# PODN (Podocan), Bos taurus

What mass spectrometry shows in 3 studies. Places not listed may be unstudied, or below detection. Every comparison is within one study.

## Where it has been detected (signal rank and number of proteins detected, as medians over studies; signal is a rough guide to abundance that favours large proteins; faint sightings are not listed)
  embryo; rank 970 of 1700 (1 study)
  submandibular gland; rank 1800 of 3100 (1 study)

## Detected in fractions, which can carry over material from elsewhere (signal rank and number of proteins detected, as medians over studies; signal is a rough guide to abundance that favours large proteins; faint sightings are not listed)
  oviduct, decellularized extracellular matrix; rank 650 of 2500 (1 study)
  ovarian medulla, decellularized extracellular matrix; rank 640 of 2200 (1 study)

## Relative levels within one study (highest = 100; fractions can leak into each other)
  ovarian medulla decellularized extracellular matrix 100, oviduct decellularized extracellular matrix 88, ovarian cortex decellularized extracellular matrix 40, endometrium decellularized extracellular matrix 25

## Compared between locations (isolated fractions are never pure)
  endometrium vs oviduct [Bos taurus decellularized extracellular matrix]: 3.5× lower (n=10)
  ovarian cortex vs ovarian medulla [Bos taurus decellularized extracellular matrix]: 2.3× lower (n=10)